B3KW79 – Carboxypeptidase, Homo sapiens

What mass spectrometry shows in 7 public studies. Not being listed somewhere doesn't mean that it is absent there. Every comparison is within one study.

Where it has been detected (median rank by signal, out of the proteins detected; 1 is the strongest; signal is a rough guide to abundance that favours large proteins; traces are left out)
colon; #1400 of 3500 (2 studies, 1100 to 1800)
kidney organoids; #1600 of 4200 (1 study)
colon mucosa; #1600 of 3000 (1 study)
heart; #1600 of 2800 (1 study)

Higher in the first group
human induced pluripotent stem cells undergoing hepatogenic differentiation; day 12 of hepatogenic differentiation vs day 0 undifferentiated: 3.6x (n=4)
human induced pluripotent stem cells undergoing hepatogenic differentiation; day 12 of HC3X differentiation vs day 0 undifferentiated: 6.3x (n=4)
human induced pluripotent stem cells undergoing hepatogenic differentiation; day 20 of HC3X differentiation vs day 0 undifferentiated: 8.3x (n=4)

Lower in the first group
formalin-fixed paraffin-embedded tissue from colorectal cancer patients; primary colorectal cancer tumour vs normal colon tissue: 1.7x (n=16)
colorectal adenocarcinoma tissue of colorectal cancer patients vs colonic mucosa of colorectal cancer patients; colorectal adenocarcinoma vs matched benign colonic mucosa: 1.8x (n=15)
kidney organoids differentiated from human induced pluripotent stem cells; day 34 vs day 22 of differentiation: 1.8x (n=3)

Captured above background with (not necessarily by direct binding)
probe-labelled protein enrichments from human HEK293T cells; N3pSof probe (100 µM) vs DMSO: 13x (n=4)
probe-labelled protein enrichments from human HEK293T cells; N3pSof probe (200 µM) vs DMSO: 18x (n=4)
probe-labelled protein enrichments from human HEK293T cells; proN6pA probe (100 µM) vs DMSO: 19x (n=4)